Title: Saccharomyces cerevisiae MMF1 (Protein MMF1, mitochondrial)

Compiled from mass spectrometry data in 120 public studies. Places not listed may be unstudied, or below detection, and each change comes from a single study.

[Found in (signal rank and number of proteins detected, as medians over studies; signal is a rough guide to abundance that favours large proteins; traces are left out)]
- colonies — #100 of 2500 (1 study)
- cultured cells — #220 of 2800 (95 studies, middle half 150 to 330)
- meiotic cells — #300 of 2600 (1 study)

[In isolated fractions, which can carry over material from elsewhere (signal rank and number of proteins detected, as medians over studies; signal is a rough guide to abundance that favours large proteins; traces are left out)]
- cultured cells, 3,000 g pellet — #56 of 3900 (1 study)
- cultured cells, mitochondria — #86 of 2600 (7 studies, 15 to 150)
- cultured cells, 1,000 g pellet — #110 of 3900 (1 study)
- cultured cells, soluble fraction — #150 of 2700 (3 studies, 130 to 280)
- cultured cells, 6,000 g pellet — #240 of 4000 (1 study)
- cultured cells, vacuoles — #200 of 1600 (4 studies, 39 to 260)
- cultured cells, polysome fraction F2 (disomes) — #210 of 920 (1 study)
- cultured cells, nucleus — #400 of 3400 (2 studies, 95 to 700)
- cultured cells, polysome fraction F3 — #210 of 840 (1 study)
- cultured cells, monosome fraction F1 — #230 of 1000 (1 study)
- cultured cells, polysome fraction F4 — #240 of 810 (1 study)
- cultured cells, insoluble fraction — #650 of 3000 (2 studies, 640 to 660)

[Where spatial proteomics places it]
- mitochondrion — yeast cells

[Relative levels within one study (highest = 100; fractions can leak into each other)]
- fractions of cultured cells: whole 100, crude membranes 14, carbonate-washed membranes 11, ER membranes, Rtn1 immunoisolation 9
- fractions of cultured cells: 50 kDa filter retentate 100, 30 kDa filter retentate 92, 100 kDa filter retentate 35
- fractions of cultured cells: 3,000 g pellet 100, 1,000 g pellet 80, 6,000 g pellet 23, cytosol 1, down to 12,000 g pellet 1

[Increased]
- psr1 psr2 double deletion vs wild type, in Saccharomyces cerevisiae P1 strain colonies grown 4 days on GMA medium: 1.6-fold (n=3)
- desiccated and rehydrated soluble fraction vs total lysate, in clarified lysate of Saccharomyces cerevisiae BY4742 cells from log-phase culture: 2.8-fold (n=3)
- prior heat shock vs no heat shock, 1 h glucose starvation, in haploid Saccharomyces cerevisiae cells grown in SCD medium: 2.3-fold (n=4)
- prior heat shock vs no heat shock, 20 h glucose starvation, in haploid Saccharomyces cerevisiae cells grown in SCD medium: 2.2-fold (n=4)
- 37 °C vs 23 °C in wild type, in mitochondria isolated from Saccharomyces cerevisiae YPH499 cells: 2.2-fold (n=4)

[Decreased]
- 42 °C for 30 min then recovery at 25 °C vs 25 °C, in soluble fraction of Saccharomyces cerevisiae cultures: 1.8-fold (n=3)
- 0.45 mM H2O2 (15 min) vs untreated, monosome fraction, in sucrose gradient fractions of formaldehyde-crosslinked cytoplasmic extracts from Saccharomyces cerevisiae BY4741 cells: 2.1-fold (n=4)
- 10 h vs 0 h in sporulation medium, in diploid SK1 budding yeast cells: 1.5-fold (n=3)
- oleate vs glucose as carbon source, in whole cells of Saccharomyces cerevisiae strain BY4741: 1.6-fold (n=4)

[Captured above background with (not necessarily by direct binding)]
- Mic60-PA pull-down vs untagged wild-type control, in Protein A affinity purifications from Saccharomyces cerevisiae mitochondria: 2.9-fold (n=4)
- Phb2-FLAG pull-down vs untagged wild-type control, LDS elution, in anti-FLAG pull-downs from lysed mitochondria of Saccharomyces cerevisiae: 4.9-fold (n=3)
- intermembrane space APEX vs no APEX, wild type, in streptavidin pull-downs of biotinylated proteins from isolated mitochondria of Saccharomyces cerevisiae: quantified only in WT IMS-APEX (n=4)

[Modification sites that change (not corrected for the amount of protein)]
- S108 phosphorylation (P40185): rim15 deletion vs wild type, both treated with rapamycin for 1 h, in Saccharomyces cerevisiae cells grown in synthetic dextrose complete medium: 2.1-fold higher (n=3)
- S108 phosphorylation (P40185): starvation vs exponential growth, in Saccharomyces cerevisiae BY4741 cells: 2-fold higher (n=2)
- S37 phosphorylation (P40185): nitrogen starvation vs exponential growth, wild type, in Saccharomyces cerevisiae wild-type cells grown in synthetic dextrose complete medium: 1.8-fold lower (n=6)
- T19 phosphorylation (P40185): nitrogen starvation vs exponential growth, wild type, in Saccharomyces cerevisiae wild-type cells grown in synthetic dextrose complete medium: 2.3-fold lower (n=6)